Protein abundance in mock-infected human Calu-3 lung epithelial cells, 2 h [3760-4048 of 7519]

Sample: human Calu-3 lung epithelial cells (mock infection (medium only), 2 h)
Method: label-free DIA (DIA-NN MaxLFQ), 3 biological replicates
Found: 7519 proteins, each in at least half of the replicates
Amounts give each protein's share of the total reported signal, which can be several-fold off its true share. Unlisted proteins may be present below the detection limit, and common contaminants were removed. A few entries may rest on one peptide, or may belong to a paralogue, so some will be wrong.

3760. TMEM63B, Mechanosensitive cation channel TMEM63B: 26 ppm
3761. ARIH2, E3 ubiquitin-protein ligase ARIH2: 26 ppm
3762. HMG20A, High mobility group protein 20A: 26 ppm
3763. INTS11, Integrator complex subunit 11: 26 ppm
3764. ANK3, Ankyrin-3: 26 ppm
3765. GAMT, Guanidinoacetate N-methyltransferase: 26 ppm
3766. MFN2, Mitofusin-2: 26 ppm
3767. TPP2, Tripeptidyl-peptidase 2: 26 ppm
3768. ADO, 2-aminoethanethiol dioxygenase: 26 ppm
3769. TTC17, Tetratricopeptide repeat protein 17: 26 ppm
3770. WAC, WW domain-containing adapter protein with coiled-coil: 26 ppm
3771. PAAF1, Proteasomal ATPase-associated factor 1: 26 ppm
3772. TEP1, Telomerase protein component 1: 26 ppm
3773. TAF6L, TAF6-like RNA polymerase II p300/CBP-associated factor-associated factor 65 kDa subunit 6L: 26 ppm
3774. THG1L, Probable tRNA(His) guanylyltransferase: 26 ppm
3775. TK2, Thymidine kinase 2, mitochondrial: 26 ppm
3776. MX2, Interferon-induced GTP-binding protein Mx2: 26 ppm
3777. NEK9, Serine/threonine-protein kinase Nek9: 26 ppm
3778. PARVA, Alpha-parvin: 26 ppm
3779. POMGNT1, Protein O-linked-mannose beta-1,2-N-acetylglucosaminyltransferase 1: 26 ppm
3780. CWF19L1, CWF19-like protein 1: 26 ppm
3781. ERI1, 3'-5' exoribonuclease 1: 26 ppm
3782. DEGS1, Sphingolipid delta(4)-desaturase DES1: 26 ppm
3783. ECI2, Enoyl-CoA delta isomerase 2: 26 ppm
3784. STRN3, Striatin-3: 26 ppm
3785. MTG2, Mitochondrial ribosome-associated GTPase 2: 26 ppm
3786. JUNB, Transcription factor JunB: 26 ppm
3787. MCRIP1, Mapk-regulated corepressor-interacting protein 1: 26 ppm
3788. KIAA2013, Uncharacterized protein KIAA2013: 26 ppm
3789. ZNF683, Tissue-resident T-cell transcription regulator protein ZNF683: 26 ppm
3790. SPNS1, Protein spinster homolog 1: 26 ppm
3791. RALGAPA1, Ral GTPase-activating protein subunit alpha-1: 26 ppm
3792. NFATC2IP, NFATC2-interacting protein: 26 ppm
3793. TSPAN14, Tetraspanin-14: 26 ppm
3794. ZMYM2, Zinc finger MYM-type protein 2: 26 ppm
3795. PLCB3, 1-phosphatidylinositol 4,5-bisphosphate phosphodiesterase beta-3: 26 ppm
3796. TRMT1, tRNA (guanine(26)-N(2))-dimethyltransferase: 26 ppm
3797. HELZ2, 3'-5' exoribonuclease HELZ2: 26 ppm
3798. SMPD4, Sphingomyelin phosphodiesterase 4: 26 ppm
3799. BAG5, BAG family molecular chaperone regulator 5: 26 ppm
3800. LLGL1, Lethal(2) giant larvae protein homolog 1: 26 ppm
3801. NECAP1, Adaptin ear-binding coat-associated protein 1: 26 ppm
3802. FECH, Ferrochelatase, mitochondrial: 26 ppm
3803. AFM, Afamin: 26 ppm
3804. FBXO7, F-box only protein 7: 26 ppm
3805. FBXL20, F-box/LRR-repeat protein 20: 26 ppm
3806. MRPL10, Large ribosomal subunit protein uL10m: 26 ppm
3807. FSCN1, Fascin: 26 ppm
3808. GLTP, Glycolipid transfer protein: 26 ppm
3809. MAN1B1, Endoplasmic reticulum mannosyl-oligosaccharide 1,2-alpha-mannosidase: 26 ppm
3810. TIMM10, Mitochondrial import inner membrane translocase subunit Tim10: 26 ppm
3811. ACOX3, Peroxisomal acyl-coenzyme A oxidase 3: 26 ppm
3812. KLHDC4, Kelch domain-containing protein 4: 26 ppm
3813. ASMTL, Probable bifunctional dTTP/UTP pyrophosphatase/methyltransferase protein: 26 ppm
3814. MED25, Mediator of RNA polymerase II transcription subunit 25: 26 ppm
3815. TTC38, Tetratricopeptide repeat protein 38: 26 ppm
3816. ARMT1, Damage-control phosphatase ARMT1: 26 ppm
3817. DNAJC5, DnaJ homolog subfamily C member 5: 26 ppm
3818. RFC3, Replication factor C subunit 3: 26 ppm
3819. PDF, Peptide deformylase, mitochondrial: 26 ppm
3820. SLC4A2, Anion exchange protein 2: 26 ppm
3821. PRP4K, Serine/threonine-protein kinase PRP4 homolog: 26 ppm
3822. CENPV, Centromere protein V: 26 ppm
3823. CLU, Clusterin: 26 ppm
3824. SMG8, Nonsense-mediated mRNA decay factor SMG8: 25 ppm
3825. MON2, Protein MON2 homolog: 25 ppm
3826. PPWD1, Peptidylprolyl isomerase domain and WD repeat-containing protein 1: 25 ppm
3827. AP1S1, AP-1 complex subunit sigma-1A: 25 ppm
3828. EHBP1L1, EH domain-binding protein 1-like protein 1: 25 ppm
3829. DCBLD2, Discoidin, CUB and LCCL domain-containing protein 2: 25 ppm
3830. PHYH, Phytanoyl-CoA dioxygenase, peroxisomal: 25 ppm
3831. POLR3A, DNA-directed RNA polymerase III subunit RPC1: 25 ppm
3832. ALDH1L1, Cytosolic 10-formyltetrahydrofolate dehydrogenase: 25 ppm
3833. GNAI1, Guanine nucleotide-binding protein G(i) subunit alpha-1: 25 ppm
3834. GNL3L, Guanine nucleotide-binding protein-like 3-like protein: 25 ppm
3835. NPC1L1, NPC1-like intracellular cholesterol transporter 1: 25 ppm
3836. TBC1D22A, TBC1 domain family member 22A: 25 ppm
3837. PARS2, Probable proline--tRNA ligase, mitochondrial: 25 ppm
3838. UBR1, E3 ubiquitin-protein ligase UBR1: 25 ppm
3839. DCTN5, Dynactin subunit 5: 25 ppm
3840. FYCO1, FYVE and coiled-coil domain-containing protein 1: 25 ppm
3841. TOX4, TOX high mobility group box family member 4: 25 ppm
3842. ACP2, Lysosomal acid phosphatase: 25 ppm
3843. MARCHF5, E3 ubiquitin-protein ligase MARCHF5: 25 ppm
3844. CHD1L, Chromodomain-helicase-DNA-binding protein 1-like: 25 ppm
3845. PDE5A, cGMP-specific 3',5'-cyclic phosphodiesterase: 25 ppm
3846. PTPN12, Tyrosine-protein phosphatase non-receptor type 12: 25 ppm
3847. MARK2, Serine/threonine-protein kinase MARK2: 25 ppm
3848. DDX55, ATP-dependent RNA helicase DDX55: 25 ppm
3849. METTL26, Methyltransferase-like 26: 25 ppm
3850. INAVA, Innate immunity activator protein: 25 ppm
3851. ABHD5, 1-acylglycerol-3-phosphate O-acyltransferase ABHD5: 25 ppm
3852. AKTIP, AKT-interacting protein: 25 ppm
3853. DGLUCY, D-glutamate cyclase, mitochondrial: 25 ppm
3854. SMYD2, N-lysine methyltransferase SMYD2: 25 ppm
3855. BUD31, Protein BUD31 homolog: 25 ppm
3856. TAPBPL, Tapasin-related protein: 25 ppm
3857. LIG3, DNA ligase 3: 25 ppm
3858. NR3C1, Glucocorticoid receptor: 25 ppm
3859. H1-2, Histone H1.2: 25 ppm
3860. CDS2, Phosphatidate cytidylyltransferase 2: 25 ppm
3861. CSTF2T, Cleavage stimulation factor subunit 2 tau variant: 25 ppm
3862. HMGN1, Non-histone chromosomal protein HMG-14: 25 ppm
3863. EP400, E1A-binding protein p400: 25 ppm
3864. RPP38, Ribonuclease P protein subunit p38: 25 ppm
3865. LUC7L, Putative RNA-binding protein Luc7-like 1: 25 ppm
3866. TRAF6, TNF receptor-associated factor 6: 25 ppm
3867. EPAS1, Endothelial PAS domain-containing protein 1: 25 ppm
3868. NAA20, N-alpha-acetyltransferase 20: 25 ppm
3869. TPPP3, Tubulin polymerization-promoting protein family member 3: 25 ppm
3870. MT-ND4, NADH-ubiquinone oxidoreductase chain 4: 25 ppm
3871. AP1S2, AP complex subunit sigma: 25 ppm
3872. GGCX, Vitamin K-dependent gamma-carboxylase: 25 ppm
3873. TSPYL1, Testis-specific Y-encoded-like protein 1: 25 ppm
3874. MAPRE3, Microtubule-associated protein RP/EB family member 3: 25 ppm
3875. HSDL1, Inactive hydroxysteroid dehydrogenase-like protein 1: 25 ppm
3876. RING1, E3 ubiquitin-protein ligase RING1: 25 ppm
3877. SLC4A1AP, Kanadaptin: 25 ppm
3878. DOHH, Deoxyhypusine hydroxylase: 25 ppm
3879. ABT1, Activator of basal transcription 1: 25 ppm
3880. PLK1, Serine/threonine-protein kinase PLK1: 25 ppm
3881. NR2F6, Nuclear receptor subfamily 2 group F member 6: 25 ppm
3882. RASA2, Ras GTPase-activating protein 2: 25 ppm
3883. COG8, Conserved oligomeric Golgi complex subunit 8: 25 ppm
3884. TFB1M, Dimethyladenosine transferase 1, mitochondrial: 25 ppm
3885. MLPH, Melanophilin: 25 ppm
3886. PELO, Protein pelota homolog: 25 ppm
3887. ISCU, Iron-sulfur cluster assembly enzyme ISCU: 25 ppm
3888. MMGT1, ER membrane protein complex subunit 5: 25 ppm
3889. DNAJB2, DnaJ homolog subfamily B member 2: 25 ppm
3890. MECR, Enoyl-[acyl-carrier-protein] reductase, mitochondrial: 25 ppm
3891. TLE1, Transducin-like enhancer protein 1: 25 ppm
3892. TMEM238, Transmembrane protein 238: 25 ppm
3893. ASRGL1, Isoaspartyl peptidase/L-asparaginase: 25 ppm
3894. AKT1S1, Proline-rich AKT1 substrate 1: 25 ppm
3895. VPS72, Vacuolar protein sorting-associated protein 72 homolog: 25 ppm
3896. PKIB, cAMP-dependent protein kinase inhibitor beta: 25 ppm
3897. RSF1, Remodeling and spacing factor 1: 25 ppm
3898. NUBPL, Iron-sulfur cluster transfer protein NUBPL: 25 ppm
3899. ITCH, E3 ubiquitin-protein ligase Itchy homolog: 25 ppm
3900. PIH1D1, PIH1 domain-containing protein 1: 25 ppm
3901. ORC2, Origin recognition complex subunit 2: 25 ppm
3902. EIF3C, Eukaryotic translation initiation factor 3 subunit C: 25 ppm
3903. SHC1, SHC-transforming protein 1: 25 ppm
3904. ARSB, Arylsulfatase B: 25 ppm
3905. TMX4, Thioredoxin-related transmembrane protein 4: 25 ppm
3906. THUMPD3, tRNA (guanine(6)-N(2))-methyltransferase THUMP3: 25 ppm
3907. NOL3, Nucleolar protein 3: 25 ppm
3908. HRAS, GTPase HRas: 25 ppm
3909. ITPA, Inosine triphosphate pyrophosphatase: 25 ppm
3910. CRNKL1, Crooked neck-like protein 1: 25 ppm
3911. PACSIN3, Protein kinase C and casein kinase substrate in neurons protein 3: 25 ppm
3912. ERC1, ELKS/Rab6-interacting/CAST family member 1: 25 ppm
3913. SDAD1, Protein SDA1 homolog: 24 ppm
3914. GMPR2, GMP reductase 2: 24 ppm
3915. TOR1A, Torsin-1A: 24 ppm
3916. TAOK3, Serine/threonine-protein kinase TAO3: 24 ppm
3917. DDX10, Probable ATP-dependent RNA helicase DDX10: 24 ppm
3918. UBE2J1, Ubiquitin-conjugating enzyme E2 J1: 24 ppm
3919. TRAPPC1, Trafficking protein particle complex subunit 1: 24 ppm
3920. POP1, Ribonucleases P/MRP protein subunit POP1: 24 ppm
3921. PARP12, Protein mono-ADP-ribosyltransferase PARP12: 24 ppm
3922. COQ6, Ubiquinone biosynthesis monooxygenase COQ6, mitochondrial: 24 ppm
3923. FYTTD1, UAP56-interacting factor: 24 ppm
3924. CLASP2, CLIP-associating protein 2: 24 ppm
3925. MTG1, Mitochondrial ribosome-associated GTPase 1: 24 ppm
3926. COL6A1, Collagen alpha-1(VI) chain: 24 ppm
3927. PLBD1, Phospholipase B-like 1: 24 ppm
3928. SLC27A2, Long-chain fatty acid transport protein 2: 24 ppm
3929. IQGAP2, Ras GTPase-activating-like protein IQGAP2: 24 ppm
3930. ARHGAP35, Rho GTPase-activating protein 35: 24 ppm
3931. STK3, Serine/threonine-protein kinase 3: 24 ppm
3932. VPS16, Vacuolar protein sorting-associated protein 16 homolog: 24 ppm
3933. PLEKHA7, Pleckstrin homology domain-containing family A member 7: 24 ppm
3934. PALLD, Palladin: 24 ppm
3935. ST14, Suppressor of tumorigenicity 14 protein: 24 ppm
3936. DGUOK, Deoxyguanosine kinase, mitochondrial: 24 ppm
3937. LPCAT3, Lysophospholipid acyltransferase 5: 24 ppm
3938. CDK12, Cyclin-dependent kinase 12: 24 ppm
3939. EXOSC9, Exosome complex component RRP45: 24 ppm
3940. ATRAID, All-trans retinoic acid-induced differentiation factor: 24 ppm
3941. RANBP10, Ran-binding protein 10: 24 ppm
3942. CYP27A1, Sterol 26-hydroxylase, mitochondrial: 24 ppm
3943. RASAL1, RasGAP-activating-like protein 1: 24 ppm
3944. CTU2, Cytoplasmic tRNA 2-thiolation protein 2: 24 ppm
3945. SLC35F6, Solute carrier family 35 member F6: 24 ppm
3946. RNF13, E3 ubiquitin-protein ligase RNF13: 24 ppm
3947. PDK3, [Pyruvate dehydrogenase (acetyl-transferring)] kinase isozyme 3, mitochondrial: 24 ppm
3948. LDAF1, Lipid droplet assembly factor 1: 24 ppm
3949. DNAJB6, DnaJ homolog subfamily B member 6: 24 ppm
3950. PRSS1, Serine protease 1: 24 ppm
3951. MLF2, Myeloid leukemia factor 2: 24 ppm
3952. SMAD3, Mothers against decapentaplegic homolog 3: 24 ppm
3953. SNX17, Sorting nexin-17: 24 ppm
3954. STING1, Stimulator of interferon genes protein: 24 ppm
3955. COG4, Conserved oligomeric Golgi complex subunit 4: 24 ppm
3956. AGFG2, Arf-GAP domain and FG repeat-containing protein 2: 24 ppm
3957. TFIP11, Tuftelin-interacting protein 11: 24 ppm
3958. RSL24D1, Probable ribosome biogenesis protein RLP24: 24 ppm
3959. LRWD1, Leucine-rich repeat and WD repeat-containing protein 1: 24 ppm
3960. STAM2, Signal transducing adapter molecule 2: 24 ppm
3961. LRRC1, Leucine-rich repeat-containing protein 1: 24 ppm
3962. SLC1A1, Excitatory amino acid transporter 3: 24 ppm
3963. DESI1, Desumoylating isopeptidase 1: 24 ppm
3964. GK, Glycerol kinase: 24 ppm
3965. KAT8, Histone acetyltransferase KAT8: 24 ppm
3966. NR2C2AP, Nuclear receptor 2C2-associated protein: 24 ppm
3967. RBM33, RNA-binding protein 33: 24 ppm
3968. PRKCD, Protein kinase C delta type: 24 ppm
3969. LAMTOR3, Ragulator complex protein LAMTOR3: 24 ppm
3970. GABPA, GA-binding protein alpha chain: 24 ppm
3971. MT-ND5, NADH-ubiquinone oxidoreductase chain 5: 24 ppm
3972. PTTG1IP, Pituitary tumor-transforming gene 1 protein-interacting protein: 24 ppm
3973. STAG1, Cohesin subunit SA-1: 24 ppm
3974. MTA1, Metastasis-associated protein MTA1: 24 ppm
3975. ITM2B, Integral membrane protein 2B: 24 ppm
3976. ORC4, Origin recognition complex subunit 4: 24 ppm
3977. VTI1A, Vesicle transport through interaction with t-SNAREs homolog 1A: 24 ppm
3978. C15orf40, UPF0235 protein C15orf40: 24 ppm
3979. ANAPC5, Anaphase-promoting complex subunit 5: 24 ppm
3980. RBM34, RNA-binding protein 34: 24 ppm
3981. THNSL1, Threonine synthase-like 1: 24 ppm
3982. RALGAPB, Ral GTPase-activating protein subunit beta: 24 ppm
3983. TRMT61A, tRNA (adenine(58)-N(1))-methyltransferase catalytic subunit TRMT61A: 24 ppm
3984. MOCS2, Molybdopterin synthase sulfur carrier subunit: 24 ppm
3985. ZWILCH, Protein zwilch homolog: 24 ppm
3986. TBK1, Serine/threonine-protein kinase TBK1: 23 ppm
3987. FANCI, Fanconi anemia group I protein: 23 ppm
3988. VPS33A, Vacuolar protein sorting-associated protein 33A: 23 ppm
3989. PKN1, Serine/threonine-protein kinase N1: 23 ppm
3990. YTHDC2, 3'-5' RNA helicase YTHDC2: 23 ppm
3991. ADGRE5, Adhesion G protein-coupled receptor E5: 23 ppm
3992. SNUPN, Snurportin-1: 23 ppm
3993. RCOR3, REST corepressor 3: 23 ppm
3994. GSK3B, Glycogen synthase kinase-3 beta: 23 ppm
3995. FERMT1, Fermitin family homolog 1: 23 ppm
3996. PPP4R3A, Serine/threonine-protein phosphatase 4 regulatory subunit 3A: 23 ppm
3997. PRORP, Mitochondrial ribonuclease P catalytic subunit: 23 ppm
3998. PDK1, [Pyruvate dehydrogenase (acetyl-transferring)] kinase isozyme 1, mitochondrial: 23 ppm
3999. PCCB, Propionyl-CoA carboxylase beta chain, mitochondrial: 23 ppm
4000. RTL8C, Retrotransposon Gag-like protein 8C: 23 ppm
4001. MAP2, Microtubule-associated protein 2: 23 ppm
4002. MSRA, Mitochondrial peptide methionine sulfoxide reductase: 23 ppm
4003. PPP1R11, E3 ubiquitin-protein ligase PPP1R11: 23 ppm
4004. WDR70, WD repeat-containing protein 70: 23 ppm
4005. TMEM11, Transmembrane protein 11, mitochondrial: 23 ppm
4006. PPHLN1, Periphilin-1: 23 ppm
4007. ATP4A, Potassium-transporting ATPase alpha chain 1: 23 ppm
4008. IFIT5, Interferon-induced protein with tetratricopeptide repeats 5: 23 ppm
4009. MTOR, Serine/threonine-protein kinase mTOR: 23 ppm
4010. HECTD1, E3 ubiquitin-protein ligase HECTD1: 23 ppm
4011. PLCG1, 1-phosphatidylinositol 4,5-bisphosphate phosphodiesterase gamma-1: 23 ppm
4012. SCRN2, Secernin-2: 23 ppm
4013. HMCES, Abasic site processing protein HMCES: 23 ppm
4014. BCKDHB, 2-oxoisovalerate dehydrogenase subunit beta, mitochondrial: 23 ppm
4015. ALKBH5, RNA demethylase ALKBH5: 23 ppm
4016. KCNK10, Potassium channel subfamily K member 10: 23 ppm
4017. DPCD, Protein DPCD: 23 ppm
4018. FBP1, Fructose-1,6-bisphosphatase 1: 23 ppm
4019. SPEN, Msx2-interacting protein: 23 ppm
4020. CAMK2G, Calcium/calmodulin-dependent protein kinase type II subunit gamma: 23 ppm
4021. SPAG7, Sperm-associated antigen 7: 23 ppm
4022. TIMM22, Mitochondrial import inner membrane translocase subunit Tim22: 23 ppm
4023. CFL2, Cofilin-2: 23 ppm
4024. MCAM, Cell surface glycoprotein MUC18: 23 ppm
4025. MMS19, MMS19 nucleotide excision repair protein homolog: 23 ppm
4026. FAM177A1, Protein FAM177A1: 23 ppm
4027. GNB4, Guanine nucleotide-binding protein subunit beta-4: 23 ppm
4028. METTL15, 12S rRNA N(4)-cytidine methyltransferase METTL15: 23 ppm
4029. NCAPG, Condensin complex subunit 3: 23 ppm
4030. NADK2, NAD kinase 2, mitochondrial: 23 ppm
4031. CHST4, Carbohydrate sulfotransferase 4: 23 ppm
4032. CCDC51, Mitochondrial potassium channel: 23 ppm
4033. URB2, Unhealthy ribosome biogenesis protein 2 homolog: 23 ppm
4034. NSUN4, 5-cytosine rRNA methyltransferase NSUN4: 23 ppm
4035. QTRT2, Queuine tRNA-ribosyltransferase accessory subunit 2: 23 ppm
4036. MOCOS, Molybdenum cofactor sulfurase: 23 ppm
4037. NCAPD2, Condensin complex subunit 1: 23 ppm
4038. COMMD3, COMM domain-containing protein 3: 23 ppm
4039. ACAD8, Isobutyryl-CoA dehydrogenase, mitochondrial: 23 ppm
4040. MRPL27, Large ribosomal subunit protein bL27m: 23 ppm
4041. ACYP2, Acylphosphatase-2: 23 ppm
4042. TMEM51, Transmembrane protein 51: 23 ppm
4043. LHPP, Phospholysine phosphohistidine inorganic pyrophosphate phosphatase: 23 ppm
4044. MICAL3, [F-actin]-monooxygenase MICAL3: 23 ppm
4045. POLR3B, DNA-directed RNA polymerase III subunit RPC2: 23 ppm
4046. UXT, Protein UXT: 23 ppm
4047. WDR48, WD repeat-containing protein 48: 23 ppm
4048. NDUFA7, NADH dehydrogenase [ubiquinone] 1 alpha subcomplex subunit 7: 23 ppm